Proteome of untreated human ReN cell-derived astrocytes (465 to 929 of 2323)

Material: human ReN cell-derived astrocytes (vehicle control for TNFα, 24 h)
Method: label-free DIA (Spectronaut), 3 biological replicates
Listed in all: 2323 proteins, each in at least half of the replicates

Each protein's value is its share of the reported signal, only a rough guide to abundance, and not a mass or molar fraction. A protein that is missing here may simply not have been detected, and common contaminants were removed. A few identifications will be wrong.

CAPZB (F-actin-capping protein subunit beta) [140 ppm]
PPP2R1A (Serine/threonine-protein phosphatase 2A 65 kDa regulatory subunit A alpha isoform) [140 ppm]
DDX39B (Spliceosome RNA helicase DDX39B) [140 ppm]
SERPINH1 (Serpin H1) [140 ppm]
ANXA11 (Annexin A11) [140 ppm, found in 2 of 3]
DYNLL2 (Dynein light chain 2, cytoplasmic) [140 ppm]
SKP1 (S-phase kinase-associated protein 1) [140 ppm]
NNT (NAD(P) transhydrogenase, mitochondrial) [140 ppm]
SLC16A1 (Monocarboxylate transporter 1) [140 ppm]
YWHAG (14-3-3 protein gamma) [140 ppm]
SUCLA2 (Succinate--CoA ligase [ADP-forming] subunit beta, mitochondrial) [130 ppm]
ME1 (NADP-dependent malic enzyme) [130 ppm]
PBXIP1 (Pre-B-cell leukemia transcription factor-interacting protein 1) [130 ppm]
FAU (Ubiquitin-like FUBI-ribosomal protein eS30 fusion protein) [130 ppm]
NDUFS1 (NADH-ubiquinone oxidoreductase 75 kDa subunit, mitochondrial) [130 ppm]
PEPD (Xaa-Pro dipeptidase) [130 ppm]
NIPSNAP2 (Protein NipSnap homolog 2) [130 ppm]
LONP1 (Lon protease homolog, mitochondrial) [130 ppm]
NCSTN (Nicastrin) [130 ppm]
COX6B1 (Cytochrome c oxidase subunit 6B1) [130 ppm]
RPS11 (Small ribosomal subunit protein uS17) [130 ppm]
RARS [130 ppm]
FKBP9 (Peptidyl-prolyl cis-trans isomerase FKBP9) [130 ppm]
EIF3CL/EIF3C (Eukaryotic translation initiation factor 3 subunit C-like protein) [130 ppm]
DDX3X (ATP-dependent RNA helicase DDX3X) [130 ppm]
ATP5J2 [130 ppm]
CCT5 (T-complex protein 1 subunit epsilon) [130 ppm]
RAD23B (UV excision repair protein RAD23 homolog B) [130 ppm]
EPRS [130 ppm]
PSMD1 (26S proteasome non-ATPase regulatory subunit 1) [120 ppm]
HSPA4 (Heat shock 70 kDa protein 4) [120 ppm]
SF3B1 (Splicing factor 3B subunit 1) [120 ppm]
HNRNPUL2 (Heterogeneous nuclear ribonucleoprotein U-like protein 2) [120 ppm]
COPA (Coatomer subunit alpha) [120 ppm]
PRAF2 (PRA1 family protein 2) [120 ppm]
TBCB (Tubulin-folding cofactor B) [120 ppm]
CRIP2 (Cysteine-rich protein 2) [120 ppm]
HSDL2 (Hydroxysteroid dehydrogenase-like protein 2) [120 ppm]
ACOT13 (Acyl-coenzyme A thioesterase 13) [120 ppm]
RPS6 (Small ribosomal subunit protein eS6) [120 ppm]
PSMC2 (26S proteasome regulatory subunit 7) [120 ppm]
RAB10 (Ras-related protein Rab-10) [120 ppm]
PARP1 (Poly [ADP-ribose] polymerase 1) [120 ppm]
NAGK (N-acetyl-D-glucosamine kinase) [120 ppm]
IMMT (MICOS complex subunit MIC60) [120 ppm]
MYL12B/MYL12A (Myosin regulatory light chain 12B) [120 ppm]
EEA1 (Early endosome antigen 1) [120 ppm]
MTCH2 (Mitochondrial carrier homolog 2) [120 ppm]
HARS [120 ppm]
PDHB (Pyruvate dehydrogenase E1 component subunit beta, mitochondrial) [120 ppm]
PDLIM4 (PDZ and LIM domain protein 4) [120 ppm]
PLS3 (Plastin-3) [120 ppm]
HNRNPH3 (Heterogeneous nuclear ribonucleoprotein H3) [120 ppm]
ETFA (Electron transfer flavoprotein subunit alpha, mitochondrial) [120 ppm]
RAB5B (Ras-related protein Rab-5B) [120 ppm]
SELENBP1 (Methanethiol oxidase) [110 ppm]
SOD2 (Superoxide dismutase [Mn], mitochondrial) [110 ppm]
RPL36 (Large ribosomal subunit protein eL36) [110 ppm]
TNC (Tenascin) [110 ppm]
CCAR2 (Cell cycle and apoptosis regulator protein 2) [110 ppm]
YARS [110 ppm]
TMEM33 (Transmembrane protein 33) [110 ppm]
SLC25A11 (Mitochondrial 2-oxoglutarate/malate carrier protein) [110 ppm]
HEXA (Beta-hexosaminidase subunit alpha) [110 ppm]
CCT6A (T-complex protein 1 subunit zeta) [110 ppm]
NSF (Vesicle-fusing ATPase) [110 ppm]
DNM2 (Dynamin-2) [110 ppm]
VAPA (Vesicle-associated membrane protein-associated protein A) [110 ppm]
TBCA (Tubulin-specific chaperone A) [110 ppm]
PSMB2 (Proteasome subunit beta type-2) [110 ppm]
HNRNPA3 (Heterogeneous nuclear ribonucleoprotein A3) [110 ppm]
EWSR1 (RNA-binding protein EWS) [110 ppm]
ADD1 (Alpha-adducin) [110 ppm, found in 2 of 3]
PSMC4 (26S proteasome regulatory subunit 6B) [110 ppm]
ENAH (Protein enabled homolog) [110 ppm]
PRPF8 (Pre-mRNA-processing-splicing factor 8) [110 ppm]
TMX1 (Thioredoxin-related transmembrane protein 1) [110 ppm]
ARF1 (ADP-ribosylation factor 1) [110 ppm]
VARS [110 ppm]
APMAP (Adipocyte plasma membrane-associated protein) [110 ppm]
GLUL (Glutamine synthetase) [110 ppm]
ACADM (Medium-chain specific acyl-CoA dehydrogenase, mitochondrial) [110 ppm]
ATAD3A (ATPase family AAA domain-containing protein 3A) [110 ppm]
HDLBP (Vigilin) [110 ppm]
STT3A (Dolichyl-diphosphooligosaccharide--protein glycosyltransferase subunit STT3A) [100 ppm]
CLTA (Clathrin light chain A) [100 ppm]
ACAA1 (3-ketoacyl-CoA thiolase, peroxisomal) [100 ppm]
PSMD8 (26S proteasome non-ATPase regulatory subunit 8) [100 ppm]
RPL24 (Large ribosomal subunit protein eL24) [100 ppm]
PYGM (Glycogen phosphorylase, muscle form) [100 ppm]
EEF1B2 (Elongation factor 1-beta) [100 ppm]
HLA-B (HLA class I histocompatibility antigen, B alpha chain) [100 ppm]
RPL22 (Large ribosomal subunit protein eL22) [100 ppm]
FARSB (Phenylalanine--tRNA ligase beta subunit) [100 ppm]
ARPC2 (Actin-related protein 2/3 complex subunit 2) [100 ppm]
ALDH9A1 (4-trimethylaminobutyraldehyde dehydrogenase) [100 ppm]
S100A10 (Protein S100-A10) [100 ppm]
NDUFA4 (Cytochrome c oxidase subunit NDUFA4) [100 ppm]
SUCLG2 (Succinate--CoA ligase [GDP-forming] subunit beta, mitochondrial) [100 ppm]
SNU13 (NHP2-like protein 1) [99 ppm]
ELAVL1 (ELAV-like protein 1) [99 ppm]
PSMA4 (Proteasome subunit alpha type-4) [99 ppm]
MARCKSL1 (MARCKS-related protein) [99 ppm]
ESD (S-formylglutathione hydrolase) [99 ppm]
SNRPB/SNRPN (Small nuclear ribonucleoprotein-associated proteins B and B') [99 ppm]
PSMC1 (26S proteasome regulatory subunit 4) [99 ppm]
PSAT1 (Phosphoserine aminotransferase) [98 ppm]
COX7A2 (Cytochrome c oxidase subunit 7A2, mitochondrial) [97 ppm]
ATP5J [97 ppm]
NEU1 (Sialidase-1) [96 ppm]
ACP2 (Lysosomal acid phosphatase) [96 ppm]
UQCRH (Cytochrome b-c1 complex subunit 6, mitochondrial) [96 ppm]
EIF4A2 (Eukaryotic initiation factor 4A-II) [95 ppm]
PTGES3 (Prostaglandin E synthase 3) [95 ppm, found in 2 of 3]
RPS23 (Small ribosomal subunit protein uS12) [95 ppm]
GLIPR2 (Golgi-associated plant pathogenesis-related protein 1) [95 ppm]
AHCYL2 (Adenosylhomocysteinase 3) [94 ppm]
PSME3 (Proteasome activator complex subunit 3) [94 ppm]
IPO5 (Importin-5) [94 ppm]
C14orf166 [94 ppm]
NDUFS3 (NADH dehydrogenase [ubiquinone] iron-sulfur protein 3, mitochondrial) [94 ppm]
ACTR1A (Alpha-centractin) [93 ppm]
DPYSL4 (Dihydropyrimidinase-related protein 4) [93 ppm]
IDH3A (Isocitrate dehydrogenase [NAD] subunit alpha, mitochondrial) [93 ppm]
ARPC5 (Actin-related protein 2/3 complex subunit 5) [93 ppm]
COTL1 (Coactosin-like protein) [92 ppm]
RPL30 (Large ribosomal subunit protein eL30) [92 ppm]
SARNP (SAP domain-containing ribonucleoprotein) [91 ppm]
NUTF2 (Nuclear transport factor 2) [91 ppm]
SNRPA1 (U2 small nuclear ribonucleoprotein A') [91 ppm]
ESYT1 (Extended synaptotagmin-1) [91 ppm]
PCMT1 (Protein-L-isoaspartate(D-aspartate) O-methyltransferase) [91 ppm]
ENDOD1 (Endonuclease domain-containing 1 protein) [90 ppm]
PRMT5 (Protein arginine N-methyltransferase 5) [90 ppm]
DCTN1 (Dynactin subunit 1) [89 ppm]
TUBGCP2 (Gamma-tubulin complex component 2) [89 ppm]
EIF4A3 (Eukaryotic initiation factor 4A-III) [89 ppm]
FKBP10 (Peptidyl-prolyl cis-trans isomerase FKBP10) [89 ppm]
MAN2B1 (Lysosomal alpha-mannosidase) [89 ppm]
NAGA (Alpha-N-acetylgalactosaminidase) [89 ppm]
RPS29 (Small ribosomal subunit protein uS14) [88 ppm]
NDUFV1 (NADH dehydrogenase [ubiquinone] flavoprotein 1, mitochondrial) [88 ppm]
SF3B2 (Splicing factor 3B subunit 2) [88 ppm]
ATP2B4 (Plasma membrane calcium-transporting ATPase 4) [88 ppm]
NQO1 (NAD(P)H dehydrogenase [quinone] 1) [87 ppm]
ACOT8 (Acyl-coenzyme A thioesterase 8) [87 ppm]
LSM3 (U6 snRNA-associated Sm-like protein LSm3) [87 ppm]
ARL6IP5 (PRA1 family protein 3) [87 ppm]
CTSL (Procathepsin L) [86 ppm, found in 2 of 3]
CTSC (Dipeptidyl peptidase 1) [85 ppm]
CDH2 (Cadherin-2) [85 ppm]
TXNDC5 (Thioredoxin domain-containing protein 5) [85 ppm]
DHX15 (ATP-dependent RNA helicase DHX15) [85 ppm]
TNPO1 (Transportin-1) [85 ppm]
COX6C (Cytochrome c oxidase subunit 6C) [85 ppm]
COMT (Catechol O-methyltransferase) [85 ppm]
MAP1A (Microtubule-associated protein 1A) [84 ppm]
CD151 (CD151 antigen) [84 ppm]
CLU (Clusterin) [84 ppm]
ALYREF (THO complex subunit 4) [84 ppm]
SNRPD3 (Small nuclear ribonucleoprotein Sm D3) [83 ppm]
AP2A1 (AP-2 complex subunit alpha-1) [83 ppm]
ZYX (Zyxin) [83 ppm]
CLIC4 (Chloride intracellular channel protein 4) [83 ppm]
ACOT9 (Acyl-coenzyme A thioesterase 9, mitochondrial) [83 ppm]
DDAH2 (Putative hydrolase DDAH2) [82 ppm, found in 2 of 3]
DDAH1 (N(G),N(G)-dimethylarginine dimethylaminohydrolase 1) [82 ppm]
NSFL1C (NSFL1 cofactor p47) [82 ppm]
PSMA5 (Proteasome subunit alpha type-5) [82 ppm]
CMPK1 (UMP-CMP kinase) [81 ppm]
SEC31A (Protein transport protein Sec31A) [81 ppm]
EIF4G1 (Eukaryotic translation initiation factor 4 gamma 1) [81 ppm]
SNRNP200 (U5 small nuclear ribonucleoprotein 200 kDa helicase) [81 ppm]
PSMD11 (26S proteasome non-ATPase regulatory subunit 11) [80 ppm]
RPL13A (Large ribosomal subunit protein uL13) [80 ppm]
NAGLU (Alpha-N-acetylglucosaminidase) [80 ppm]
PODXL (Podocalyxin) [78 ppm]
ATP6V1B2 (V-type proton ATPase subunit B, brain isoform) [78 ppm]
SYNCRIP (Heterogeneous nuclear ribonucleoprotein Q) [78 ppm]
CAD (Multifunctional protein CAD) [78 ppm]
OLA1 (Obg-like ATPase 1) [78 ppm]
SRSF2/SRSF8 (Serine/arginine-rich splicing factor 2) [78 ppm]
TWF1 (Twinfilin-1) [78 ppm]
RPL34 (Large ribosomal subunit protein eL34) [78 ppm]
SFXN1 (Sideroflexin-1) [77 ppm]
PDLIM5 (PDZ and LIM domain protein 5) [77 ppm]
PSMD5 (26S proteasome non-ATPase regulatory subunit 5) [76 ppm]
RBBP7 (Histone-binding protein RBBP7) [76 ppm]
ALDOC (Fructose-bisphosphate aldolase C) [76 ppm]
PFKL (ATP-dependent 6-phosphofructokinase, liver type) [76 ppm]
NUMA1 (Nuclear mitotic apparatus protein 1) [75 ppm]
RPL9 (Large ribosomal subunit protein uL6) [75 ppm]
HADH (Hydroxyacyl-coenzyme A dehydrogenase, mitochondrial) [75 ppm]
PSMA6 (Proteasome subunit alpha type-6) [75 ppm]
ARL8B (ADP-ribosylation factor-like protein 8B) [75 ppm, found in 2 of 3]
COL6A1 (Collagen alpha-1(VI) chain) [74 ppm]
TRMT2A (tRNA (uracil-5-)-methyltransferase homolog A) [74 ppm]
CPVL (Probable serine carboxypeptidase CPVL) [74 ppm]
DNASE2 (Deoxyribonuclease-2-alpha) [74 ppm]
EIF2S1 (Eukaryotic translation initiation factor 2 subunit 1) [74 ppm]
RPL18A (Large ribosomal subunit protein eL20) [74 ppm]
HINT1 (Adenosine 5'-monophosphoramidase HINT1) [74 ppm]
AP2A2 (AP-2 complex subunit alpha-2) [74 ppm]
QARS [73 ppm]
SARS [72 ppm]
NUCB1 (Nucleobindin-1) [72 ppm]
ATP5I [72 ppm]
ACLY (ATP-citrate synthase) [72 ppm]
UGP2 (UTP--glucose-1-phosphate uridylyltransferase) [72 ppm]
TXNDC12 (Thioredoxin domain-containing protein 12) [72 ppm]
HACD3 (Very-long-chain (3R)-3-hydroxyacyl-CoA dehydratase 3) [72 ppm]
BAG3 (BAG family molecular chaperone regulator 3) [72 ppm]
GCN1 (Stalled ribosome sensor GCN1) [72 ppm]
GM2A (Ganglioside GM2 activator) [72 ppm]
NAP1L4 (Nucleosome assembly protein 1-like 4) [72 ppm]
SNRNP70 (U1 small nuclear ribonucleoprotein 70 kDa) [71 ppm]
LRRC47 (Leucine-rich repeat-containing protein 47) [71 ppm]
SRSF9 (Serine/arginine-rich splicing factor 9) [71 ppm]
GSTM3 (Glutathione S-transferase Mu 3) [71 ppm]
COPB2 (Coatomer subunit beta') [70 ppm]
PSMB4 (Proteasome subunit beta type-4) [70 ppm]
OCIAD1 (OCIA domain-containing protein 1) [70 ppm]
DCLK2 (Serine/threonine-protein kinase DCLK2) [70 ppm]
TP53I3 (Quinone oxidoreductase PIG3) [70 ppm]
XPNPEP1 (Xaa-Pro aminopeptidase 1) [70 ppm]
SNRPD1 (Small nuclear ribonucleoprotein Sm D1) [70 ppm]
CKM (Creatine kinase M-type) [69 ppm]
PSMC6 (26S proteasome regulatory subunit 10B) [69 ppm]
PSMB6 (Proteasome subunit beta type-6) [69 ppm]
ARHGEF2 (Rho guanine nucleotide exchange factor 2) [68 ppm]
LARS [68 ppm]
LMAN2 (Vesicular integral-membrane protein VIP36) [68 ppm]
NACA [68 ppm]
ACTR2 (Actin-related protein 2) [68 ppm]
FUBP3 (Far upstream element-binding protein 3) [68 ppm]
EIF3E (Eukaryotic translation initiation factor 3 subunit E) [68 ppm]
TARDBP (TAR DNA-binding protein 43) [67 ppm]
TXNDC17 (Thioredoxin domain-containing protein 17) [67 ppm]
TPM1 (Tropomyosin alpha-1 chain) [67 ppm]
NELFCD (Negative elongation factor C/D) [67 ppm]
UQCRFS1 (Cytochrome b-c1 complex subunit Rieske, mitochondrial) [66 ppm]
PALLD (Palladin) [66 ppm]
PPT1 (Palmitoyl-protein thioesterase 1) [66 ppm]
RPL29 (Large ribosomal subunit protein eL29) [66 ppm]
CNBP (CCHC-type zinc finger nucleic acid binding protein) [66 ppm]
IARS2 (Isoleucine--tRNA ligase, mitochondrial) [66 ppm]
ME2 (NAD-dependent malic enzyme, mitochondrial) [66 ppm]
PRDX4 (Peroxiredoxin-4) [66 ppm]
ALDH18A1 (Delta-1-pyrroline-5-carboxylate synthase) [66 ppm]
CD47 (Leukocyte surface antigen CD47) [65 ppm]
ARPC1A (Actin-related protein 2/3 complex subunit 1A) [65 ppm]
YBX1 (Y-box-binding protein 1) [65 ppm]
RRBP1 (Ribosome-binding protein 1) [65 ppm]
S100A13 (Protein S100-A13) [65 ppm]
NAP1L1 (Nucleosome assembly protein 1-like 1) [65 ppm]
RPS17 (Small ribosomal subunit protein eS17) [65 ppm]
SAR1A (Small COPII coat GTPase SAR1A) [65 ppm]
ANXA4 (Annexin A4) [64 ppm]
HTRA1 (Serine protease HTRA1) [64 ppm]
GSS (Glutathione synthetase) [64 ppm]
ERP44 (Endoplasmic reticulum resident protein 44) [64 ppm]
TARS [64 ppm]
ATP5D [63 ppm]
CORO1B (Coronin-1B) [63 ppm]
EIF2S3 (Eukaryotic translation initiation factor 2 subunit 3) [63 ppm]
PSMD3 (26S proteasome non-ATPase regulatory subunit 3) [63 ppm]
SERBP1 (SERPINE1 mRNA-binding protein 1) [63 ppm]
GPX1 (Glutathione peroxidase 1) [62 ppm]
HNRNPAB (Heterogeneous nuclear ribonucleoprotein A/B) [62 ppm]
SORBS1 (Sorbin and SH3 domain-containing protein 1) [62 ppm]
MTDH (Protein LYRIC) [62 ppm]
ATP5E [61 ppm]
ARF4 (ADP-ribosylation factor 4) [61 ppm]
NRAS (GTPase NRas) [61 ppm]
GRN (Progranulin) [61 ppm]
FKBP3 (Peptidyl-prolyl cis-trans isomerase FKBP3) [61 ppm]
HDGF (Hepatoma-derived growth factor) [61 ppm]
ARCN1 (Coatomer subunit delta) [61 ppm]
NUDT4 (Diphosphoinositol polyphosphate phosphohydrolase 2) [61 ppm]
PSMD13 (26S proteasome non-ATPase regulatory subunit 13) [60 ppm]
RPL36A/RPL36AL (Large ribosomal subunit protein eL42) [60 ppm, found in 2 of 3]
AKR1B1 (Aldo-keto reductase family 1 member B1) [60 ppm]
BDH2 (Dehydrogenase/reductase SDR family member 6) [60 ppm]
SRRT (Serrate RNA effector molecule homolog) [60 ppm]
PHPT1 (14 kDa phosphohistidine phosphatase) [60 ppm]
ABCD3 (ATP-binding cassette sub-family D member 3) [60 ppm]
SCCPDH (Saccharopine dehydrogenase-like oxidoreductase) [60 ppm]
POR (NADPH--cytochrome P450 reductase) [60 ppm]
ECI1 (Enoyl-CoA delta isomerase 1, mitochondrial) [60 ppm]
EIF3B (Eukaryotic translation initiation factor 3 subunit B) [60 ppm]
RPN2 (Dolichyl-diphosphooligosaccharide--protein glycosyltransferase subunit 2) [60 ppm]
RALY (RNA-binding protein Raly) [60 ppm]
MCCC2 (Methylcrotonoyl-CoA carboxylase beta chain, mitochondrial) [59 ppm]
ITGB1 (Integrin beta-1) [59 ppm]
TMED9 (Transmembrane emp24 domain-containing protein 9) [59 ppm]
SSR1 (Translocon-associated protein subunit alpha) [59 ppm]
ETHE1 (Persulfide dioxygenase ETHE1, mitochondrial) [59 ppm]
SUMO2 (Small ubiquitin-related modifier 2) [59 ppm]
PSMB1 (Proteasome subunit beta type-1) [59 ppm]
NOP56 (Nucleolar protein 56) [59 ppm]
FDXR (NADPH:adrenodoxin oxidoreductase, mitochondrial) [59 ppm]
ADK (Adenosine kinase) [58 ppm]
ADD3 (Gamma-adducin) [58 ppm]
PSMD9 (26S proteasome non-ATPase regulatory subunit 9) [58 ppm]
PDCD6IP (Programmed cell death 6-interacting protein) [58 ppm]
APEH (Acylamino-acid-releasing enzyme) [58 ppm]
NME3 (Nucleoside diphosphate kinase 3) [58 ppm]
UBA2 (SUMO-activating enzyme subunit 2) [58 ppm]
PRMT1 (Protein arginine N-methyltransferase 1) [57 ppm]
NDUFB10 (NADH dehydrogenase [ubiquinone] 1 beta subcomplex subunit 10) [57 ppm]
UQCRC2 (Cytochrome b-c1 complex subunit 2, mitochondrial) [57 ppm]
PSMA2 (Proteasome subunit alpha type-2) [57 ppm]
THRAP3 (Thyroid hormone receptor-associated protein 3) [57 ppm, found in 2 of 3]
FKBP1A (Peptidyl-prolyl cis-trans isomerase FKBP1A) [57 ppm]
FAHD1 (Oxaloacetate tautomerase FAHD1, mitochondrial) [56 ppm]
RPL21 (Large ribosomal subunit protein eL21) [56 ppm]
HSD17B12 (Very-long-chain 3-oxoacyl-CoA reductase) [56 ppm]
CBR1 (Carbonyl reductase [NADPH] 1) [56 ppm]
GART (Trifunctional purine biosynthetic protein adenosine-3) [56 ppm]
LRP1 (Prolow-density lipoprotein receptor-related protein 1) [56 ppm]
PC (Pyruvate carboxylase, mitochondrial) [56 ppm]
EIF4B (Eukaryotic translation initiation factor 4B) [55 ppm]
RAB1B (Ras-related protein Rab-1B) [55 ppm]
ARL3 (ADP-ribosylation factor-like protein 3) [55 ppm]
GSTO1 (Glutathione S-transferase omega-1) [55 ppm]
RPL23A (Large ribosomal subunit protein uL23) [55 ppm]
NDUFA8 (NADH dehydrogenase [ubiquinone] 1 alpha subcomplex subunit 8) [54 ppm]
RTCB (RNA-splicing ligase RtcB homolog) [54 ppm]
DYNC1LI2 (Cytoplasmic dynein 1 light intermediate chain 2) [54 ppm]
DDT (D-dopachrome decarboxylase) [54 ppm]
PSME1 (Proteasome activator complex subunit 1) [54 ppm]
EIF6 (Eukaryotic translation initiation factor 6) [53 ppm]
SH3GL1 (Endophilin-A2) [53 ppm]
SLC25A12 (Electrogenic aspartate/glutamate antiporter SLC25A12, mitochondrial) [53 ppm]
ABAT (4-aminobutyrate aminotransferase, mitochondrial) [53 ppm]
SORD (Sorbitol dehydrogenase) [53 ppm]
NPTN (Neuroplastin) [53 ppm]
DNAJB1 (DnaJ homolog subfamily B member 1) [53 ppm]
U2AF1 (Splicing factor U2AF 35 kDa subunit) [53 ppm]
NDUFA9 (NADH dehydrogenase [ubiquinone] 1 alpha subcomplex subunit 9, mitochondrial) [53 ppm]
GSR (Glutathione reductase, mitochondrial) [53 ppm]
CSTB (Cystatin-B) [53 ppm]
SRP14 (Signal recognition particle 14 kDa protein) [53 ppm]
GRB2 (Growth factor receptor-bound protein 2) [52 ppm]
GALK1 (Galactokinase) [52 ppm]
STOML2 (Stomatin-like protein 2, mitochondrial) [52 ppm, found in 2 of 3]
RAB2A (Ras-related protein Rab-2A) [52 ppm]
AHCYL1 (S-adenosylhomocysteine hydrolase-like protein 1) [52 ppm, found in 2 of 3]
OGDH (2-oxoglutarate dehydrogenase complex component E1) [52 ppm]
SUCLG1 (Succinate--CoA ligase [ADP/GDP-forming] subunit alpha, mitochondrial) [52 ppm]
HUWE1 (E3 ubiquitin-protein ligase HUWE1) [52 ppm]
SLC25A22 (Mitochondrial glutamate carrier 1) [52 ppm]
PSMA7 (Proteasome subunit alpha type-7) [52 ppm]
TSN (Translin) [52 ppm]
GLOD4 (Glyoxalase domain-containing protein 4) [52 ppm, found in 2 of 3]
PMPCB (Mitochondrial-processing peptidase subunit beta) [51 ppm]
GNAI3 (Guanine nucleotide-binding protein G(i) subunit alpha-3) [51 ppm]
PIPOX (Peroxisomal sarcosine oxidase) [51 ppm]
C21orf33 [51 ppm]
HPCAL1 (Hippocalcin-like protein 1) [51 ppm]
ANKFY1 (Rabankyrin-5) [50 ppm]
APRT (Adenine phosphoribosyltransferase) [50 ppm, found in 2 of 3]
AKR1C3 (Aldo-keto reductase family 1 member C3) [50 ppm]
NUDT5 (ADP-sugar pyrophosphatase) [50 ppm]
S100A16 (Protein S100-A16) [50 ppm]
PSMB5 (Proteasome subunit beta type-5) [50 ppm]
FUS (RNA-binding protein FUS) [50 ppm]
KIDINS220 (Kinase D-interacting substrate of 220 kDa) [49 ppm]
PAFAH1B1 (Platelet-activating factor acetylhydrolase IB subunit beta) [49 ppm]
GUSB (Beta-glucuronidase) [49 ppm]
ERGIC1 (Endoplasmic reticulum-Golgi intermediate compartment protein 1) [49 ppm]
LIMA1 (LIM domain and actin-binding protein 1) [49 ppm]
SF3A1 (Splicing factor 3A subunit 1) [49 ppm]
PDCD6 (Programmed cell death protein 6) [49 ppm]
GGH (Gamma-glutamyl hydrolase) [49 ppm]
STAT1 (Signal transducer and activator of transcription 1-alpha/beta) [48 ppm]
TECR (Very-long-chain enoyl-CoA reductase) [48 ppm]
AKR1A1 (Aldo-keto reductase family 1 member A1) [48 ppm]
ANK2 (Ankyrin-2) [48 ppm]
IGF2BP2 (Insulin-like growth factor 2 mRNA-binding protein 2) [48 ppm]
CHCHD3 (MICOS complex subunit MIC19) [48 ppm]
PA2G4 (Proliferation-associated protein 2G4) [48 ppm]
SERPINB8 (Serpin B8) [48 ppm]
SLC25A1 (Tricarboxylate transport protein, mitochondrial) [48 ppm]
COASY (Bifunctional coenzyme A synthase) [47 ppm]
CIRBP (Cold-inducible RNA-binding protein) [47 ppm]
MRPL17 (Large ribosomal subunit protein bL17m) [47 ppm]
SH3BGRL (Adapter SH3BGRL) [47 ppm]
RCC1 (Regulator of chromosome condensation) [47 ppm]
SLC25A6 (ADP/ATP translocase 3) [47 ppm]
MYL9 (Myosin regulatory light polypeptide 9) [46 ppm]
HNRNPUL1 (Heterogeneous nuclear ribonucleoprotein U-like protein 1) [46 ppm]
RDH11 (Retinol dehydrogenase 11) [46 ppm]
SBDS (Ribosome maturation protein SBDS) [46 ppm]
SRM (Spermidine synthase) [46 ppm]
DNM1L (Dynamin-1-like protein) [46 ppm]
MIC13 [46 ppm]
DSTN (Destrin) [45 ppm]
GPS1 (COP9 signalosome complex subunit 1) [45 ppm]
NDUFA2 (NADH dehydrogenase [ubiquinone] 1 alpha subcomplex subunit 2) [45 ppm]
PPP1R7 (Protein phosphatase 1 regulatory subunit 7) [45 ppm]
BZW1 (eIF5-mimic protein 2) [45 ppm]
RPL35 (Large ribosomal subunit protein uL29) [45 ppm]
BCAP31 (B-cell receptor-associated protein 31) [45 ppm]
CLN5 (Bis(monoacylglycero)phosphate synthase CLN5) [45 ppm]
DNAJA2 (DnaJ homolog subfamily A member 2) [45 ppm]
SH3PXD2B (SH3 and PX domain-containing protein 2B) [45 ppm]
RPL35A (Large ribosomal subunit protein eL33) [45 ppm]
ANP32B (Acidic leucine-rich nuclear phosphoprotein 32 family member B) [44 ppm]
STXBP3 (Syntaxin-binding protein 3) [44 ppm]
PGRMC2 (Membrane-associated progesterone receptor component 2) [44 ppm]
WLS (Protein wntless homolog) [44 ppm]
LLGL1 (Lethal(2) giant larvae protein homolog 1) [44 ppm]
AK3 (GTP:AMP phosphotransferase AK3, mitochondrial) [44 ppm, found in 2 of 3]
NDUFB11 (NADH dehydrogenase [ubiquinone] 1 beta subcomplex subunit 11, mitochondrial) [44 ppm]
SMARCA5 (SWI/SNF-related matrix-associated actin-dependent regulator of chromatin subfamily A member 5) [44 ppm]
DAD1 (Dolichyl-diphosphooligosaccharide--protein glycosyltransferase subunit DAD1) [44 ppm]
EIF4G2 (Eukaryotic translation initiation factor 4 gamma 2) [44 ppm]
CNPY2 (Protein canopy homolog 2) [44 ppm]
GTF2I (General transcription factor II-I) [44 ppm]
AKR7A2 (Aflatoxin B1 aldehyde reductase member 2) [44 ppm]
CPT2 (Carnitine O-palmitoyltransferase 2, mitochondrial) [44 ppm]
TMOD3 (Tropomodulin-3) [44 ppm]
UPF1 (Regulator of nonsense transcripts 1) [44 ppm]
ARHGDIA (Rho GDP-dissociation inhibitor 1) [44 ppm]
OTUB1 (Ubiquitin thioesterase OTUB1) [44 ppm, found in 2 of 3]
TXNL1 (Thioredoxin-like protein 1) [43 ppm]
DYNC1I2 (Cytoplasmic dynein 1 intermediate chain 2) [43 ppm]
SEC11A (Signal peptidase complex catalytic subunit SEC11A) [43 ppm]
LSS (Lanosterol synthase) [43 ppm]
AP2S1 (AP-2 complex subunit sigma) [43 ppm]
PSMD6 (26S proteasome non-ATPase regulatory subunit 6) [43 ppm]
SART3 (Spliceosome associated factor 3, U4/U6 recycling protein) [43 ppm]
AMPD2 (AMP deaminase 2) [43 ppm]
IGF2R (Cation-independent mannose-6-phosphate receptor) [43 ppm]
UGGT1 (UDP-glucose:glycoprotein glucosyltransferase 1) [43 ppm]
CTBP1 (C-terminal-binding protein 1) [43 ppm]
ATIC (Bifunctional purine biosynthesis protein ATIC) [43 ppm]
DST (Dystonin) [43 ppm]
PURB (Transcriptional regulator protein Pur-beta) [43 ppm]
ATP13A1 (Endoplasmic reticulum transmembrane helix translocase) [43 ppm]
PSMD4 (26S proteasome non-ATPase regulatory subunit 4) [43 ppm]
EML1 (Echinoderm microtubule-associated protein-like 1) [43 ppm]
TCEA1 (Transcription elongation factor A protein 1) [42 ppm]
TOR1AIP1 (Torsin-1A-interacting protein 1) [42 ppm]
AIFM1 (Apoptosis-inducing factor 1, mitochondrial) [42 ppm]
PSMC5 (26S proteasome regulatory subunit 8) [42 ppm]
ACP1 (Low molecular weight phosphotyrosine protein phosphatase) [42 ppm]
GAP43 (Neuromodulin) [42 ppm]
FXR1 (RNA-binding protein FXR1) [42 ppm]
GARS [42 ppm]
NSDHL (Sterol-4-alpha-carboxylate 3-dehydrogenase, decarboxylating) [41 ppm]
DDX6 (Probable ATP-dependent RNA helicase DDX6) [41 ppm]
DCTN3 (Dynactin subunit 3) [41 ppm]
XPO1 (Exportin-1) [40 ppm]
ETF1 (Eukaryotic peptide chain release factor subunit 1) [40 ppm]
ACSS3 (Acyl-CoA synthetase short-chain family member 3, mitochondrial) [40 ppm]
PPA1 (Inorganic pyrophosphatase) [40 ppm]
MYO9B (Unconventional myosin-IXb) [40 ppm]
SRSF7 (Serine/arginine-rich splicing factor 7) [40 ppm]
TMX3 (Protein disulfide-isomerase TMX3) [40 ppm]
UQCRQ (Cytochrome b-c1 complex subunit 8) [40 ppm]
G3BP1 (Ras GTPase-activating protein-binding protein 1) [40 ppm]
SOD1 (Superoxide dismutase [Cu-Zn]) [39 ppm]
PAIP1 (Polyadenylate-binding protein-interacting protein 1) [39 ppm]